Hsp90b1 Endoplasmin in Mesocricetus auratus

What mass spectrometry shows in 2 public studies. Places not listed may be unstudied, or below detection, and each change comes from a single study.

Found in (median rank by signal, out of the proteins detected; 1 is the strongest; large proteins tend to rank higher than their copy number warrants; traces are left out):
BHK-21 cells  rank 4 of 7000 (1 study)
inferior colliculus  rank 280 of 5000 (1 study)

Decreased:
4 °C cold exposure vs 37 °C [hamster BHK-21 fibroblast cells]: 1.6-fold (n=4)